# At3g55430 glucan endo-1,3-beta-D-glucosidase in Arabidopsis thaliana

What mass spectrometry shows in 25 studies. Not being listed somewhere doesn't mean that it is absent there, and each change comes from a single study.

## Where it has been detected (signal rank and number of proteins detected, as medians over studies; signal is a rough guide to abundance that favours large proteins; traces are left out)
root; rank 1500 of 7100 (4 studies, 880 to 1900)
shoot; rank 1500 of 6000 (3 studies, 720 to 2000)
cultured cells; rank 1400 of 5100 (2 studies, 540 to 2200)
rosette; rank 1800 of 4600 (2 studies, 1800 to 1900)
embryo; rank 1300 of 1900 (1 study)
cell suspension culture; rank 2100 of 4800 (1 study)
seedling; rank 2300 of 5400 (5 studies, 1200 to 3800)
leaf epidermis; rank 2200 of 3700 (1 study)
whole plant; rank 2600 of 4600 (3 studies, 2400 to 3200)

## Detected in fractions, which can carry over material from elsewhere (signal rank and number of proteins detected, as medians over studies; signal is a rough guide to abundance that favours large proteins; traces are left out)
rosette, apoplast; rank 100 of 820 (1 study)
root, plasma membrane; rank 830 of 4800 (1 study)
cultured cells, clathrin-coated vesicles; rank 870 of 3400 (1 study)

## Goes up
bpg2-2 mutant vs wild type — 3-day-old Arabidopsis thaliana seedlings — 2.4× (n=3)
heterozygous uS10c deletion vs wild type — 3-day-old Arabidopsis thaliana seedlings — 3.4× (n=3)
snap33-1 mutant vs wild type — 12-day-old Arabidopsis thaliana seedlings — 1.7× (n=3)

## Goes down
10 mM KNO3 vs 1 mM KNO3, in Col-0 wild type — roots of 11-day-old Arabidopsis thaliana seedlings — 1.8× (n=4)
carbon starvation vs control with carbon — Arabidopsis thaliana Col-0 plants — 2.2× (n=4)
nitrogen starvation vs control with nitrogen, in atg7 knockout — Arabidopsis thaliana plants — 2.1× (n=4)
carbon starvation vs control with carbon, in atg8 nine-gene mutant — Arabidopsis thaliana plants — 1.7× (n=4)
nitrogen starvation vs control with nitrogen, in atg8 nine-gene mutant — Arabidopsis thaliana plants — 2.3× (n=4)

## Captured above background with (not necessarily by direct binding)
AtGRP7 RNA bait pull-down vs empty beads — AtGRP7 RNA-bait pull-downs from nuclear protein extract of Arabidopsis thaliana seedlings vs empty-bead pull-downs from nuclear protein extract of Arabidopsis thaliana seedlings — 5.4× (n=4)
pri-miR159a stem-loop RNA pull-down vs empty beads — streptavidin bead pull-downs of nucleoplasmic extracts from aerial parts of 14-day-old Arabidopsis thaliana Col-0 plants — 2.5× (n=4)